# Jph2 (Junctophilin-2) in Rattus norvegicus

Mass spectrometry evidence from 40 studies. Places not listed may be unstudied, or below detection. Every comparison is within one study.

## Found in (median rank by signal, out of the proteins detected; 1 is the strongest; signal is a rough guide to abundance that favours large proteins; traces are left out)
  left ventricle — rank 490 of 5400 (1 study)
  plantaris muscle — rank 240 of 1100 (1 study)
  skeletal muscle — rank 420 of 2600 (2 studies, 420 to 430)
  heart left ventricle — rank 480 of 3300 (4 studies, 350 to 600)
  muscle — rank 340 of 1400 (1 study)
  heart ventricle — rank 430 of 2100 (1 study)
  tibialis anterior muscle — rank 240 of 640 (1 study)
  heart — rank 510 of 2100 (14 studies, middle half 430 to 580)
  right ventricle — rank 680 of 3200 (2 studies, 650 to 710)
  right atrium — rank 960 of 5700 (1 study)
  left atrium — rank 950 of 5600 (1 study)
  atrial cardiomyocytes — rank 920 of 4400 (1 study)
  cardiomyocytes — rank 940 of 3500 (4 studies, 550 to 1200)
  cardiomyocyte-neuron co-culture — rank 1000 of 2500 (1 study)
  cardiac fibroblasts — rank 1800 of 2800 (1 study)
  bone marrow mesenchymal stromal cells — rank 3100 of 7300 (1 study)
  primitive heart tube — rank 3200 of 7100 (1 study)

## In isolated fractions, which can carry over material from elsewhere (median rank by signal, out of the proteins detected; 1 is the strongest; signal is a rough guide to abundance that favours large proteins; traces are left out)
  right ventricle, mitochondria — rank 360 of 2500 (1 study)
  L6 myoblasts, membranes — rank 1000 of 6200 (1 study)

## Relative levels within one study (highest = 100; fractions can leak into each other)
  left ventricle 100, right ventricle 55, left atrium 32, right atrium 32
  skeletal muscle 100, heart 80, lung 3
  skeletal muscle 100, lung 3, testis 1

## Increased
  membrane-enriched fraction of rat L6 myoblast cell line differentiated into myotubes | 3 days of differentiation vs undifferentiated myoblasts | 1.4× (n=3)
  membrane-enriched fraction of rat L6 myoblast cell line differentiated into myotubes | 7-day myotubes vs undifferentiated myoblasts | 1.7× (n=3)

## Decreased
  neonatal rat ventricular myocytes in culture | Tbx18 transduction vs GFP transduction | 1.7× (n=5)
  primary cells from DMBA-induced mammary tumours of female Wistar rats, expanded in culture | 3D spheroid culture vs 2D monolayer culture | 2.1× (n=5)

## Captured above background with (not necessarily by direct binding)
  RFP-Trap pull-downs from neonatal rat ventricular myocytes | PDE3A1-mCherry pull-down vs mCherry alone | quantified only in PDE3A1 bait (n=3)

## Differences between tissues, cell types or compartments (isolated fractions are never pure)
  Rattus norvegicus | cardiac fibroblasts vs cardiomyocytes | 2.4× lower (n=3)
  heart tissue of rats | left atrium vs left ventricle | 2.8× lower (n=3)
  Rattus norvegicus | skeletal muscle vs liver, both fresh frozen | quantified only in muscle frozen (n=4)
  heart tissue of rats | right atrium vs right ventricle | 1.7× lower (n=3)
  Rattus norvegicus | leg muscle vs kidney | quantified only in leg muscle (n=4)

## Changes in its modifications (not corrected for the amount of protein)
  S234 phosphorylation (Q2PS20): differentiated rat L6 myotubes | AICAR and A-769662 vs untreated | 2.2× lower (n=3)
  S462 phosphorylation (Q2PS20): rat cardiac cells in an in vitro model of myocardial hypertrophy and fibrosis | myocardial hypertrophy and fibrosis model vs control | 1.5× higher (n=3)
  S589 phosphorylation (Q2PS20): differentiated rat L6 myotubes | aripiprazole vs untreated | 2.1× lower (n=4)